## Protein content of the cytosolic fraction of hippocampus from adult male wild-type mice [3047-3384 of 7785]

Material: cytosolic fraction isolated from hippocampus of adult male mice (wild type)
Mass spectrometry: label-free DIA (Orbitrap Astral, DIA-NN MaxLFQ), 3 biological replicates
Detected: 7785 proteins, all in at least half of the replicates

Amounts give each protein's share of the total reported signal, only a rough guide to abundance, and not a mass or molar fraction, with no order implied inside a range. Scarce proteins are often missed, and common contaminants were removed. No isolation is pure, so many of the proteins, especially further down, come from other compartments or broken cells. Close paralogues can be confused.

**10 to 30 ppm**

| Gene | Protein | Known location |
| --- | --- | --- |
| Abcd2 | ATP-binding cassette sub-family D member 2 | peroxisome |
| Abhd16a | Phosphatidylserine lipase ABHD16A | membrane |
| Acadvl | Very long-chain specific acyl-CoA dehydrogenase, mitochondrial | mitochondrion |
| Acox1 | Peroxisomal acyl-coenzyme A oxidase 1 | peroxisome |
| Acsl1 | Long-chain-fatty-acid--CoA ligase 1 | mitochondrion and peroxisome |
| Acss1 | Acetyl-coenzyme A synthetase 2-like, mitochondrial | mitochondrion |
| Afm | Afamin | secreted |
| Aida | Axin interactor, dorsalization-associated protein |  |
| Aifm3 | Apoptosis-inducing factor 3 | mitochondrion |
| Akap1 | A-kinase anchor protein 1, mitochondrial | mitochondrion and endoplasmic reticulum |
| Akt1s1 | Proline-rich AKT1 substrate 1 | cytoplasm and cytosol |
| Aldh3a2 | Aldehyde dehydrogenase family 3 member A2 | membrane and microsome membrane |
| Amfr | E3 ubiquitin-protein ligase AMFR | endoplasmic reticulum |
| Ampd3 | AMP deaminase 3 |  |
| Ankrd27 | Ankyrin repeat domain-containing protein 27 | early endosome and late endosome |
| Ap1s2 | AP-1 complex subunit sigma-2 | Golgi and cytoplasmic vesicle membrane |
| Apip | Methylthioribulose-1-phosphate dehydratase | cytoplasm |
| Apoa4 | Apolipoprotein A-IV | secreted |
| Apod | Apolipoprotein D | secreted |
| Apoo | MICOS complex subunit Mic26 | mitochondrion and endoplasmic reticulum |
| Arhgap23 | Rho GTPase-activating protein 23 |  |
| As3mt | Arsenite methyltransferase | cytoplasm and cytosol |
| Asphd1 | Aspartate beta-hydroxylase domain-containing protein 1 | membrane |
| Atg101 | Autophagy-related protein 101 | cytoplasm and preautophagosomal structure |
| Atl3 | Atlastin-3 | endoplasmic reticulum |
| Atp5f1e | ATP synthase F(1) complex subunit epsilon, mitochondrial | mitochondrion |
| Atp9a | Probable phospholipid-transporting ATPase IIA | early endosome membrane and recycling endosome membrane |
| Atxn2 | Ataxin-2 | cytoplasm |
| Bcl2l13 | Bcl-2-like protein 13 | mitochondrion |
| Bltp3b | Bridge-like lipid transfer protein family member 3B | cytoplasm and cytosol |
| C9orf72 | Guanine nucleotide exchange factor C9orf72 homolog | nucleus and cytoplasm |
| Cacna2d3 | Voltage-dependent calcium channel subunit alpha-2/delta-3 | membrane |
| Camsap3 | Calmodulin-regulated spectrin-associated protein 3 | cytoplasm and cytoskeleton |
| Capn5 | Calpain-5 |  |
| Cbx5 | Chromobox protein homolog 5 | nucleus and chromosome |
| Cc2d1a | Coiled-coil and C2 domain-containing protein 1A | cytoplasm and nucleus |
| Ccs | Copper chaperone for superoxide dismutase | cytoplasm |
| Cd180 | CD180 antigen | cell membrane |
| Cdc16 | Cell division cycle protein 16 homolog |  |
| Cdc42ep4 | Cdc42 effector protein 4 | endomembrane system and cytoplasm |
| Cdk9 | Cyclin-dependent kinase 9 | nucleus and cytoplasm |
| Celf1 | CUGBP Elav-like family member 1 | nucleus and cytoplasm |
| Cerk | Ceramide kinase | cytoplasm and cell membrane |
| Cfdp1 | Craniofacial development protein 1 | chromosome and centromere |
| Cherp | Calcium homeostasis endoplasmic reticulum protein | cytoplasm and perinuclear region |
| Chga | Chromogranin-A | cytoplasmic vesicle and secretory vesicle |
| Clcn4 | H(+)/Cl(-) exchange transporter 4 | early endosome membrane and late endosome membrane |
| Clec16a | Protein CLEC16A | endosome membrane and lysosome |
| Cmas | N-acylneuraminate cytidylyltransferase | nucleus |
| Cnot3 | CCR4-NOT transcription complex subunit 3 | nucleus and cytoplasm |
| Cnot7 | CCR4-NOT transcription complex subunit 7 | nucleus and cytoplasm |
| Commd10 | COMM domain-containing protein 10 | cytoplasm and nucleus |
| Cpne2 | Copine-2 | cytoplasm and nucleus |
| Csmd3 | CUB and sushi domain-containing protein 3 | cell membrane |
| Ctbp2 | C-terminal-binding protein 2 | nucleus and synapse |
| Ctps2 | CTP synthase 2 |  |
| Ctsa | Lysosomal protective protein | lysosome |
| Cwc27 | Spliceosome-associated protein CWC27 homolog | nucleus |
| Cyb5a | Cytochrome b5 | endoplasmic reticulum and microsome membrane |
| Cyth1 | Cytohesin-1 | cell membrane and cytoplasm |
| Dazap1 | DAZ-associated protein 1 | cytoplasm and nucleus |
| Dcaf5 | DDB1- and CUL4-associated factor 5 |  |
| Dcaf8 | DDB1- and CUL4-associated factor 8 | nucleus and cytoplasm |
| Dcakd | Dephospho-CoA kinase domain-containing protein |  |
| Dcun1d2 | DCN1-like protein 2 | cytoplasm and nucleus |
| Ddx17 | Probable ATP-dependent RNA helicase DDX17 | nucleus and nucleolus |
| Dennd4a |  |  |
| Dffa | DNA fragmentation factor subunit alpha | cytoplasm |
| Dgkd | Diacylglycerol kinase delta | cell membrane and membrane |
| Dhrs1 | Dehydrogenase/reductase SDR family member 1 | endoplasmic reticulum |
| Diaph2 | Protein diaphanous homolog 2 |  |
| Dnajb1 | DnaJ homolog subfamily B member 1 | cytoplasm and nucleus |
| Dnajc13 |  |  |
| Dnal1 | Dynein axonemal light chain 1 | cytoplasm and cytoskeleton |
| Dop1b | Protein DOP1B | early endosome membrane and Golgi |
| Dpp7 | Dipeptidyl peptidase 2 | lysosome and cytoplasmic vesicle |
| Dstyk | Dual serine/threonine and tyrosine protein kinase | cytoplasm and cell membrane |
| Dus3l | tRNA-dihydrouridine(47) synthase [NAD(P)(+)]-like |  |
| Dyrk1a | Dual specificity tyrosine-phosphorylation-regulated kinase 1A | nucleus |
| Dzank1 | Double zinc ribbon and ankyrin repeat-containing protein 1 | cytoplasm and cytoskeleton |
| Efl1 | Elongation factor-like GTPase 1 |  |
| Efr3a | Protein EFR3 homolog A | cell membrane and cytoplasm |
| Emc1 | ER membrane protein complex subunit 1 | endoplasmic reticulum |
| Emd | Emerin | nucleus |
| Ephb3 | Ephrin type-B receptor 3 | cell membrane and cell projection |
| Eps15 | Epidermal growth factor receptor substrate 15 | cytoplasm and cell membrane |
| Esyt1 | Extended synaptotagmin-1 | endoplasmic reticulum and cell membrane |
| Fahd1 | Oxaloacetate tautomerase FAHD1, mitochondrial | mitochondrion and cytoplasm |
| Fbxo41 | F-box only protein 41 |  |
| Fbxo7 | F-box only protein 7 | cytoplasm and nucleus |
| Fgf1 | Fibroblast growth factor 1 | secreted and cytoplasm |
| Fgfr1op2 | FGFR1 oncogene partner 2 homolog | cytoplasm |
| Fgg | Fibrinogen gamma chain | secreted |
| Fkbp15 | FK506-binding protein 15 | cytoplasm and cell projection |
| Flnb | Filamin-B | cytoplasm and cell cortex |
| Fntb | Protein farnesyltransferase subunit beta |  |
| Frmpd4 | FERM and PDZ domain-containing protein 4 | cell projection and dendritic spine |
| Fubp1 | Far upstream element-binding protein 1 | nucleus |
| Gab1 | GRB2-associated-binding protein 1 |  |
| Gabbr1 | Gamma-aminobutyric acid type B receptor subunit 1 | cell membrane and postsynaptic cell membrane |
| Gatb | Glutamyl-tRNA(Gln) amidotransferase subunit B, mitochondrial | mitochondrion |
| Gdap2 | Ganglioside-induced differentiation-associated protein 2 |  |
| Gfod1 | Glucose-fructose oxidoreductase domain-containing protein 1 | secreted |
| Glb1 | Beta-galactosidase | lysosome |
| Gnai3 | Guanine nucleotide-binding protein G(i) subunit alpha-3 | cytoplasm and cell membrane |
| Golga4 | Golgin subfamily A member 4 | cytoplasm and Golgi |
| Golph3 | Golgi phosphoprotein 3 | Golgi and mitochondrion |
| Gpr158 | Metabotropic glycine receptor | cell membrane and postsynaptic cell membrane |
| Gramd1b | Protein Aster-B | endoplasmic reticulum and cell membrane |
| Grcc10 | Protein C10 | cytoplasm |
| Grid2 | Glutamate receptor ionotropic, delta-2 | postsynaptic cell membrane |
| Grin3a | Glutamate receptor ionotropic, NMDA 3A | cell membrane and postsynaptic cell membrane |
| Grpel1 | GrpE protein homolog 1, mitochondrial | mitochondrion |
| Gtf2f2 | General transcription factor IIF subunit 2 | nucleus |
| Gusb | Beta-glucuronidase | lysosome and endoplasmic reticulum |
| H1-0 | Histone H1.0 | nucleus and chromosome |
| Hapln2 | Hyaluronan and proteoglycan link protein 2 | secreted and extracellular space |
| Hdac5 | Histone deacetylase 5 | nucleus and cytoplasm |
| Hdhd3 | Haloacid dehalogenase-like hydrolase domain-containing protein 3 |  |
| Hecw2 | E3 ubiquitin-protein ligase HECW2 | cytoplasm and cytoskeleton |
| Hmgcl | Hydroxymethylglutaryl-CoA lyase, mitochondrial | mitochondrion and peroxisome |
| Hsd17b11 | Estradiol 17-beta-dehydrogenase 11 | endoplasmic reticulum and lipid droplet |
| Hspa12b | Heat shock 70 kDa protein 12B |  |
| Iah1 | Isoamyl acetate-hydrolyzing esterase 1 homolog |  |
| Ica1 | Islet cell autoantigen 1 | cytoplasm and cytosol |
| Ikbkb | Inhibitor of nuclear factor kappa-B kinase subunit beta | cytoplasm and nucleus |
| Ip6k1 | Inositol hexakisphosphate kinase 1 | cytoplasm and nucleus |
| Iqcb1 | IQ calmodulin-binding motif-containing protein 1 | cytoplasm and cytoskeleton |
| Irs2 | Insulin receptor substrate 2 | cytoplasm and cytosol |
| Ist1 | IST1 homolog | cytoplasmic vesicle and cytoplasm |
| Itfg1 | T-cell immunomodulatory protein | secreted and membrane |
| Itfg2 | KICSTOR complex protein ITFG2 | lysosome |
| Itm2b | Integral membrane protein 2B | Golgi and cell membrane |
| Kbtbd2 | Kelch repeat and BTB domain-containing protein 2 |  |
| Kcnj6 | G protein-activated inward rectifier potassium channel 2 | membrane |
| Kif16b | Kinesin-like protein KIF16B | cytoplasm and cytoskeleton |
| Kndc1 | Kinase non-catalytic C-lobe domain-containing protein 1 | cell projection and dendrite |
| Krt8 | Keratin, type II cytoskeletal 8 | cytoplasm and nucleus |
| Lamp5 | Lysosome-associated membrane glycoprotein 5 | cytoplasmic vesicle membrane and cell membrane |
| Larp4b | La-related protein 4B | cytoplasm and cytosol |
| Limd2 | LIM domain-containing protein 2 | cytoplasm and nucleus |
| Lman2l | VIP36-like protein | endoplasmic reticulum and Golgi |
| Lrpprc | Leucine-rich PPR motif-containing protein, mitochondrial | mitochondrion and nucleus |
| Lsm14a | Protein LSM14 homolog A | cytoplasm and p-body |
| Lsm3 | U6 snRNA-associated Sm-like protein LSm3 | nucleus |
| Ltn1 | E3 ubiquitin-protein ligase listerin | cytoplasm and cytosol |
| Luc7l | Putative RNA-binding protein Luc7-like 1 |  |
| Lysmd1 | LysM and putative peptidoglycan-binding domain-containing protein 1 |  |
| Magoh | Protein mago nashi homolog | nucleus and cytoplasm |
| Manf | Mesencephalic astrocyte-derived neurotrophic factor | secreted and endoplasmic reticulum |
| Mapk4 | Mitogen-activated protein kinase 4 | cytoplasm and nucleus |
| Mast3 | Microtubule-associated serine/threonine-protein kinase 3 | cytoplasm |
| Mfsd4a | Major facilitator superfamily domain-containing protein 4A | membrane |
| Minpp1 | Multiple inositol polyphosphate phosphatase 1 | endoplasmic reticulum and secreted |
| Mlec | Malectin | endoplasmic reticulum |
| Mlst8 | Target of rapamycin complex subunit LST8 | lysosome and cytoplasm |
| Mmut | Methylmalonyl-CoA mutase, mitochondrial | mitochondrion and cytoplasm |
| Mtarc2 | Mitochondrial amidoxime reducing component 2 | mitochondrion and peroxisome |
| Mtcl1 | Microtubule cross-linking factor 1 | lateral cell membrane and apical cell membrane |
| Mtdh | Protein LYRIC | endoplasmic reticulum and nucleus |
| Mtm1 | Myotubularin | cytoplasm and cell membrane |
| Myadm | Myeloid-associated differentiation marker | membrane |
| Myh11 | Myosin-11 | melanosome and cytoplasm |
| Naga | Alpha-N-acetylgalactosaminidase | lysosome |
| Nars2 | Asparaginyl-tRNA synthetase | mitochondrion |
| Ndfip2 | NEDD4 family-interacting protein 2 | endosome membrane and Golgi |
| Nemf | Ribosome quality control complex subunit NEMF | cytoplasm and cytosol |
| Neo1 | Neogenin | cell membrane |
| Nolc1 | Nucleolar and coiled-body phosphoprotein 1 | nucleus and nucleolus |
| Npdc1 | Neural proliferation differentiation and control protein 1 | membrane |
| Npepl1 | Probable aminopeptidase NPEPL1 |  |
| Nrip3 | Nuclear receptor-interacting protein 3 |  |
| Ntaq1 | Protein N-terminal glutamine amidohydrolase | cytoplasm and cytosol |
| Nudt18 | 8-oxo-dGDP phosphatase NUDT18 |  |
| Osbpl9 | Oxysterol-binding protein-related protein 9 | late endosome membrane and Golgi |
| Otud6b | Deubiquitinase OTUD6B |  |
| Pacs2 | Phosphofurin acidic cluster sorting protein 2 | endoplasmic reticulum and mitochondrion |
| Patl1 | Protein PAT1 homolog 1 | cytoplasm and p-body |
| Pcdhgc5 |  |  |
| Pcid2 | PCI domain-containing protein 2 | cytoplasm and nucleus |
| Pcnp | PEST proteolytic signal-containing nuclear protein | nucleus |
| Pcyt1a | Choline-phosphate cytidylyltransferase A | cytoplasm and cytosol |
| Pdcd4 | Programmed cell death protein 4 | nucleus and cytoplasm |
| Pde10a | cAMP and cAMP-inhibited cGMP 3',5'-cyclic phosphodiesterase 10A | cytoplasm and cytosol |
| Pde12 | 2',5'-phosphodiesterase 12 | mitochondrion |
| Pdk2 | [Pyruvate dehydrogenase (acetyl-transferring)] kinase isozyme 2, mitochondrial | mitochondrion |
| Pdk3 | [Pyruvate dehydrogenase (acetyl-transferring)] kinase isozyme 3, mitochondrial | mitochondrion |
| Pdlim5 | PDZ and LIM domain protein 5 | postsynaptic density and presynapse |
| Phaf1 | Phagosome assembly factor 1 | cytoplasm and preautophagosomal structure |
| Phlpp1 | PH domain leucine-rich repeat-containing protein phosphatase 1 | cytoplasm and membrane |
| Pi4k2a | Phosphatidylinositol 4-kinase type 2-alpha | Golgi and membrane raft |
| Pid1 | PTB-containing, cubilin and LRP1-interacting protein | cytoplasm |
| Pik3cb | Phosphatidylinositol 4,5-bisphosphate 3-kinase catalytic subunit beta isoform | cytoplasm and nucleus |
| Pip5k1b | Phosphatidylinositol 4-phosphate 5-kinase type-1 beta | cytoplasm and cytosol |
| Pir | Pirin | nucleus and cytoplasm |
| Pitrm1 | Presequence protease, mitochondrial | mitochondrion |
| Pla2g7 | Platelet-activating factor acetylhydrolase | secreted and extracellular space |
| Plbd2 | Putative phospholipase B-like 2 | lysosome |
| Plxnb2 | Plexin-B2 | cell membrane |
| Pnkd | Probable thioesterase PNKD | cell membrane and mitochondrion |
| Ppcs | Phosphopantothenate--cysteine ligase |  |
| Ppif | Peptidyl-prolyl cis-trans isomerase F, mitochondrial | mitochondrion |
| Ppp1r12b | Protein phosphatase 1 regulatory subunit 12B | cytoplasm and cytoskeleton |
| Preb | Guanine nucleotide-exchange factor SEC12 | endoplasmic reticulum and nucleus |
| Prp4k | Serine/threonine-protein kinase PRP4 homolog | nucleus and chromosome |
| Prr36 |  |  |
| Prrc1 | Protein PRRC1 | Golgi and cytoplasm |
| Prrc2a | Protein PRRC2A | cytoplasm and nucleus |
| Prrc2b | Protein PRRC2B |  |
| Psmd10 | 26S proteasome non-ATPase regulatory subunit 10 | cytoplasm and nucleus |
| Psmg2 | Proteasome assembly chaperone 2 | nucleus |
| Ptgfrn | Prostaglandin F2 receptor negative regulator | endoplasmic reticulum and Golgi |
| Ptp4a2 | Protein tyrosine phosphatase type IVA 2 | cell membrane and early endosome |
| Ptpn12 | Tyrosine-protein phosphatase non-receptor type 12 | cytoplasm and cell junction |
| Ptpn5 | Tyrosine-protein phosphatase non-receptor type 5 | endoplasmic reticulum and cytoplasm |
| Ptprn | Receptor-type tyrosine-protein phosphatase-like N | membrane and cytoplasmic vesicle |
| Qpctl | Glutaminyl-peptide cyclotransferase-like protein | Golgi |
| Rab27b | Ras-related protein Rab-27B | membrane and late endosome |
| Rab33a | Ras-related protein Rab-33A | cell membrane |
| Rab3ip | Rab-3A-interacting protein | cytoplasm and nucleus |
| Rab9a | Ras-related protein Rab-9A | cell membrane and endoplasmic reticulum |
| Ralbp1 | RalA-binding protein 1 | cell membrane and cytoplasm |
| Ranbp6 | Ran-binding protein 6 | cytoplasm and nucleus |
| Rapgef4 | Rap guanine nucleotide exchange factor 4 | cytoplasm and membrane |
| Rasgef1a |  |  |
| Rasgrp1 | RAS guanyl-releasing protein 1 | cytoplasm and cytosol |
| Rbmx | RNA-binding motif protein, X chromosome | nucleus |
| Rcc2 | Protein RCC2 | nucleus and nucleolus |
| Rdh14 | Retinol dehydrogenase 14 |  |
| Rgs7bp | Regulator of G-protein signaling 7-binding protein | nucleus and cytoplasm |
| Rimbp2 | RIMS-binding protein 2 | cell membrane and synapse |
| Rims4 | Regulating synaptic membrane exocytosis protein 4 | synapse |
| Rmc1 | Regulator of MON1-CCZ1 complex | lysosome and late endosome membrane |
| Rmnd5a | E3 ubiquitin-protein ligase RMND5A | nucleus and nucleoplasm |
| Rnf123 | E3 ubiquitin-protein ligase RNF123 | cytoplasm |
| Rnf25 | E3 ubiquitin-protein ligase RNF25 | cytoplasm |
| Rnf40 | E3 ubiquitin-protein ligase BRE1B | nucleus |
| Rrm2b | Ribonucleoside-diphosphate reductase subunit M2 B | cytoplasm and nucleus |
| Rrp1 | Ribosomal RNA processing protein 1 homolog A | nucleus and nucleolus |
| Sacs | Sacsin | cytoplasm |
| Scaper |  |  |
| Scfd1 | Sec1 family domain-containing protein 1 | cytoplasm and endoplasmic reticulum |
| Scp2 | Sterol carrier protein 2 | cytoplasm and peroxisome |
| Scrn2 | Secernin-2 |  |
| Sdf4 | 45 kDa calcium-binding protein | Golgi |
| Sdr39u1 | Epimerase family protein SDR39U1 |  |
| Sec61b | Protein transport protein Sec61 subunit beta | endoplasmic reticulum |
| Seh1l | Nucleoporin SEH1 | chromosome and centromere |
| Sephs2 | Selenide, water dikinase 2 |  |
| Serpini1 | Neuroserpin | secreted and cytoplasmic vesicle |
| Sh3bp4 | SH3 domain-binding protein 4 | membrane and clathrin-coated pit |
| Sh3kbp1 | SH3 domain-containing kinase-binding protein 1 | cytoplasm and cytoskeleton |
| Sh3pxd2a | SH3 and PX domain-containing protein 2A | cytoplasm and cell projection |
| Shc3 | SHC-transforming protein 3 |  |
| Shfl | Shiftless antiviral inhibitor of ribosomal frameshifting protein homolog | cytoplasm and nucleus |
| Shmt1 | Serine hydroxymethyltransferase, cytosolic | cytoplasm |
| Slc12a4 | Solute carrier family 12 member 4 | cell membrane |
| Slc17a6 | Vesicular glutamate transporter 2 | cytoplasmic vesicle and secretory vesicle |
| Slc27a4 | Long-chain fatty acid transport protein 4 | endoplasmic reticulum |
| Slc33a1 | Acetyl-coenzyme A transporter 1 | endoplasmic reticulum |
| Slc7a8 | Large neutral amino acids transporter small subunit 2 | cell membrane and basolateral cell membrane |
| Smad2 | Mothers against decapentaplegic homolog 2 | cytoplasm and nucleus |
| Smc1a | Structural maintenance of chromosomes protein 1A | nucleus and chromosome |
| Snapin | SNARE-associated protein Snapin | membrane and cytoplasm |
| Snrk | SNF-related serine/threonine-protein kinase | nucleus |
| Snrnp70 | U1 small nuclear ribonucleoprotein 70 kDa | nucleus and nucleoplasm |
| Snx32 | Sorting nexin-32 |  |
| Sorbs2 | Sorbin and SH3 domain-containing protein 2 | cytoplasm and perinuclear region |
| Spata13 | Spermatogenesis-associated protein 13 | cytoplasm and cell projection |
| Spcs2 | Signal peptidase complex subunit 2 | endoplasmic reticulum |
| Spryd7 | SPRY domain-containing protein 7 |  |
| Sqstm1 | Sequestosome-1 | cytoplasmic vesicle and autophagosome |
| Sra1 | Steroid receptor RNA activator 1 | nucleus and cytoplasm |
| Stambp | STAM-binding protein | nucleus and membrane |
| Stat1 | Signal transducer and activator of transcription 1 | cytoplasm and nucleus |
| Stim2 | Stromal interaction molecule 2 | endoplasmic reticulum |
| Strbp | Spermatid perinuclear RNA-binding protein | cytoplasm and cytoskeleton |
| Stt3b | Dolichyl-diphosphooligosaccharide--protein glycosyltransferase subunit STT3B | endoplasmic reticulum |
| Stx8 | Syntaxin-8 | membrane |
| Suclg2 | Succinate--CoA ligase [GDP-forming] subunit beta, mitochondrial | mitochondrion |
| Supt7l | STAGA complex 65 subunit gamma | nucleus |
| Surf4 | Surfeit locus protein 4 | endoplasmic reticulum and Golgi |
| Swap70 | Switch-associated protein 70 | cytoplasm and cell membrane |
| Syap1 | Synapse-associated protein 1 | cytoplasm and perinuclear region |
| Syt13 | Synaptotagmin-13 | cytoplasmic vesicle membrane |
| Tacc2 | Transforming acidic coiled-coil-containing protein 2 | cytoplasm and nucleus |
| Tbc1d10a | TBC1 domain family member 10A | cell projection and microvillus |
| Tbc1d13 | TBC1 domain family member 13 | membrane and cytoplasm |
| Tbc1d22a | TBC1 domain family member 22A |  |
| Tecpr2 |  |  |
| Tgfbrap1 | Transforming growth factor-beta receptor-associated protein 1 | cytoplasm and early endosome |
| Tgm2 | Protein-glutamine gamma-glutamyltransferase 2 | cytoplasm and cytosol |
| Thbs4 | Thrombospondin-4 | endoplasmic reticulum and sarcoplasmic reticulum |
| Them6 | Protein THEM6 | secreted |
| Thnsl1 | Threonine synthase-like 1 |  |
| Tle5 | TLE family member 5 | nucleus |
| Tmem14c | Transmembrane protein 14C | mitochondrion |
| Tmem35a | Novel acetylcholine receptor chaperone | peroxisome and cytoplasmic vesicle |
| Tnfaip8 | Tumor necrosis factor alpha-induced protein 8 | cytoplasm |
| Traf3 | TNF receptor-associated factor 3 | cytoplasm and endosome |
| Trappc13 | Trafficking protein particle complex subunit 13 |  |
| Trim65 | E3 ubiquitin-protein ligase TRIM65 | cytoplasm |
| Trp53rka |  |  |
| Ttc9b | Tetratricopeptide repeat protein 9B |  |
| Ttc9c | Tetratricopeptide repeat protein 9C |  |
| Ttpal | Alpha-tocopherol transfer protein-like |  |
| Tusc2 | Tumor suppressor candidate 2 |  |
| Txndc9 | Thioredoxin domain-containing protein 9 | cytoplasm and nucleus |
| Ubac1 | Ubiquitin-associated domain-containing protein 1 | cytoplasm |
| Ube2q2 | Ubiquitin-conjugating enzyme E2 Q2 | cytoplasm |
| Ubl7 | Ubiquitin-like protein 7 |  |
| Ubr2 | E3 ubiquitin-protein ligase UBR2 | nucleus and chromosome |
| Ubxn4 | UBX domain-containing protein 4 | endoplasmic reticulum and nucleus |
| Ufsp2 | Ufm1-specific protease 2 | endoplasmic reticulum and cytoplasm |
| Unc45a | Protein unc-45 homolog A | cytoplasm and perinuclear region |
| Usp31 |  |  |
| Usp32 | Ubiquitin carboxyl-terminal hydrolase 32 | Golgi |
| Usp35 |  |  |
| Vars2 | Valine--tRNA ligase, mitochondrial | mitochondrion |
| Vkorc1l1 | Vitamin K epoxide reductase complex subunit 1-like protein 1 | endoplasmic reticulum |
| Vps41 | Vacuolar protein sorting-associated protein 41 homolog | endosome membrane and late endosome membrane |
| Washc2 | WASH complex subunit 2 | early endosome membrane and cell membrane |
| Wdr59 | GATOR2 complex protein WDR59 | lysosome |
| Wdr6 | tRNA (34-2'-O)-methyltransferase regulator WDR6 | cytoplasm |
| Wdr81 | WD repeat-containing protein 81 | early endosome membrane and late endosome membrane |
| Wdr91 | WD repeat-containing protein 91 | early endosome membrane and late endosome membrane |
| Wnk1 | Serine/threonine-protein kinase WNK1 | cytoplasm and nucleus |
| Wrnip1 | ATPase WRNIP1 | nucleus and cytoplasm |
| Xpo6 | Exportin-6 | nucleus and cytoplasm |
| Ybx1 | Y-box-binding protein 1 | cytoplasm and nucleus |
| Yif1b | Protein YIF1B | endoplasmic reticulum and Golgi |
| Yod1 | Ubiquitin thioesterase OTU1 | cytoplasm |
| Zbtb8os | Protein archease |  |
| Zc3h15 | Zinc finger CCCH domain-containing protein 15 | cytoplasm and nucleus |
| Zfyve1 | Zinc finger FYVE domain-containing protein 1 | Golgi and endoplasmic reticulum |
| Znf207 | BUB3-interacting and GLEBS motif-containing protein ZNF207 | nucleus and chromosome |
| Zwint | Outer kinetochore KNL1 complex subunit ZWINT | nucleus and chromosome |
| Zyx | Zyxin | cytoplasm and cytoskeleton |